Title: AIM10 (Probable proline--tRNA ligase, mitochondrial), Saccharomyces cerevisiae

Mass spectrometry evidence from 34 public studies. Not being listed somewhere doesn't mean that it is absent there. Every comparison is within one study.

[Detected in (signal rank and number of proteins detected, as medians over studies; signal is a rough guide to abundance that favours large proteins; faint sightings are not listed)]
- cultured cells [rank 2300 of 3800 (26 studies, middle half 1700 to 2500)]

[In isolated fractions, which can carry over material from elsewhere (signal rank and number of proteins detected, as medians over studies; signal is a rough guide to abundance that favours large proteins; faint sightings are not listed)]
- cultured cells, mitochondria [rank 730 of 2600 (5 studies, 180 to 1100)]

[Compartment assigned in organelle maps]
- mitochondrion [yeast cells]

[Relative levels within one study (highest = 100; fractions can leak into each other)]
- fractions of cultured cells: 3,000 g pellet 100, 1,000 g pellet 66, 6,000 g pellet 19, 12,000 g pellet 4

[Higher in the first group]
- 2 h glycerol at 37°C vs glucose, wild type [Saccharomyces cerevisiae BY4741 cells]: 1.5x (n=4)
- ethanol vs glucose as carbon source, wild type [Saccharomyces cerevisiae cells]: 1.9x (n=4)

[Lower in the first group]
- 2 h recovery vs YPE growth, wild type [Saccharomyces cerevisiae cells]: 1.7x (n=3)